OGN – Mimecan in Sus scrofa

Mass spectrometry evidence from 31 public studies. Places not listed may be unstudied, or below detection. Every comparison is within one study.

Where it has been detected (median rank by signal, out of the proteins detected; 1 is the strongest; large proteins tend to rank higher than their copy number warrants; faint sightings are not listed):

* small intestine submucosa [rank 9 of 1300 (1 study)]
* lung [rank 22 of 2800 (2 studies, 21 to 24)]
* longissimus dorsi muscle [rank 41 of 5100 (1 study)]
* vocal fold [rank 29 of 1600 (1 study)]
* lung [rank 100 of 4200 (2 studies, 54 to 140)]
* endometrium [rank 120 of 5100 (1 study)]
* breast [rank 81 of 2200 (1 study)]
* lung lower lobe [rank 100 of 3200 (1 study)]
* lung upper lobe [rank 140 of 2900 (1 study)]
* cerebrospinal fluid [rank 83 of 740 (1 study)]
* artery [rank 150 of 2100 (1 study)]
* skeletal muscle [rank 160 of 1900 (2 studies, 150 to 180)]
* heart [rank 240 of 2400 (1 study)]
* pancreas [rank 480 of 6500 (2 studies, 380 to 580)]
* fermented sausage (Sus scrofa with Lactococcus lactis) [rank 270 of 1900 (1 study)]
* blood plasma [rank 270 of 1000 (1 study)]
* right atrium [rank 640 of 5200 (1 study)]
* heart left ventricle [rank 460 of 2400 (2 studies, 390 to 530)]
* articular cartilage [rank 250 of 520 (1 study)]
* heart [rank 430 of 1400 (1 study)]
* left atrium [rank 860 of 5200 (1 study)]
* right ventricle [rank 870 of 5000 (1 study)]
* left ventricle [rank 1300 of 5000 (1 study)]
* kidney [rank 1100 of 3300 (1 study)]
* liver [rank 1400 of 3700 (2 studies, 1100 to 1600)]
* jejunum (Sus scrofa domesticus with Porcine epidemic diarrhea virus) [rank 800 of 1300 (1 study)]
* jejunum [rank 850 of 1300 (1 study)]
* granulosa cells [rank 1400 of 3100 (1 study)]
* pituitary gland [rank 3200 of 6400 (1 study)]
* cerebral cortex [rank 2800 of 4600 (1 study)]

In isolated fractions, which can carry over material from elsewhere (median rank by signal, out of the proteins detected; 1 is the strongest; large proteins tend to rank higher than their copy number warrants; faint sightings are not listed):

* esophagus, decellularized extracellular matrix [rank 3 of 93 (1 study)]
* stomach, extracellular matrix [rank 45 of 560 (1 study)]
* small intestine, decellularized extracellular matrix [rank 54 of 730 (1 study)]
* artery, decellularized extracellular matrix [rank 160 of 2400 (1 study)]
* stomach, decellularized extracellular matrix [rank 70 of 310 (1 study)]
* breast, decellularized extracellular matrix [rank 200 of 1300 (1 study)]
* blood plasma, depleted of abundant proteins [rank 330 of 1100 (1 study)]

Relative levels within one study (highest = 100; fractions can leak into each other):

* right atrium 100, right ventricle 60, left atrium 58, left ventricle 33

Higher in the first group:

* 360 days vs 60 days of age [backfat of Ningxiang barrow pigs]: 1.4× (n=3)
* adult pig vs piglet source tissue [decellularized stomach extracellular matrix from pigs]: 4.9× (n=3)

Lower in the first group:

* 6 months vs 0 months old, small-body Lijiang pigs [longissimus dorsi muscle of small-body Lijiang pigs]: 4.1× (n=3)

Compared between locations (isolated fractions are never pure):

* jejunum vs proximal colon [gastrointestinal mucus of adult pig]: 2.1× lower (n=3)